Guanine nucleotide exchange factor SPIKE 1 (SPK1), Arabidopsis thaliana [Q8SAB7]

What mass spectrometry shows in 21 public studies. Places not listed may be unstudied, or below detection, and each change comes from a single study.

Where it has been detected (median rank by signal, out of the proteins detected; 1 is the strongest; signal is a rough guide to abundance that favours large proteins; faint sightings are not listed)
shoot: #2300 of 5200 (4 studies, 1800 to 3300)
cell suspension culture: #2400 of 4800 (1 study)
leaf epidermis (Arabidopsis thaliana with Fusarium graminearum): #2100 of 3600 (1 study)
root: #2900 of 6600 (5 studies, 1700 to 3900)
whole plant: #3300 of 8500 (2 studies, 2200 to 4400)
leaf epidermis: #2300 of 3700 (1 study)
seedling: #3000 of 6000 (4 studies, 2000 to 3700)
leaf: #2700 of 4300 (1 study)
seed: #3900 of 7800 (1 study)

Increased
bpg2-2 mutant vs wild type, in 3-day-old Arabidopsis thaliana seedlings: 4× (n=3)
heterozygous uS10c deletion vs wild type, in 3-day-old Arabidopsis thaliana seedlings: 5.1× (n=3)

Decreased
pNHP1 line vs wild type, in leaves of 28-day-old Arabidopsis thaliana plants: 1.6× (n=3)
Cvi-0 vs Col-0, imbibed seeds, monosomal fraction, in seeds of Arabidopsis thaliana accession Cvi-0 vs seeds of Arabidopsis thaliana accession Col-0: 2.2× (n=3)
carbon starvation vs control with carbon, in atg7 knockout, in Arabidopsis thaliana plants: 2.5× (n=4)

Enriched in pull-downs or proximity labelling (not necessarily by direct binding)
TurboID-YFP-LTI6b pull-down vs untagged rhm1-1 background, in streptavidin pull-downs from biotin-treated rhm1-1 mutant seedlings expressing TurboID-YFP-LTI6b vs streptavidin pull-downs from biotin-treated rhm1-1 mutant seedlings without TurboID construct: 45× (n=3)
TurboID-ROP6 pull-down vs TurboID-YFP alone, both mock-treated, in streptavidin pull-downs from 7-day-old Arabidopsis thaliana seedlings expressing TurboID-Venus-ROP6 vs streptavidin pull-downs from 7-day-old Arabidopsis thaliana seedlings expressing TurboID-YFP: 5.3× (n=3)
TurboID-ROP6 pull-down vs TurboID-YFP alone, both IAA-treated, in streptavidin pull-downs from 7-day-old Arabidopsis thaliana seedlings expressing TurboID-Venus-ROP6 vs streptavidin pull-downs from 7-day-old Arabidopsis thaliana seedlings expressing TurboID-YFP: 2.9× (n=3)

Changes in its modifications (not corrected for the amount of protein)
K612 ubiquitination (K-ε-GG) (Q8SAB7): dexamethasone (10 µM, 6 h, VND7 induction) vs mock, in VND7-VP16-GR line, in 10-day-old Arabidopsis thaliana seedlings: 3.2× higher (n=4)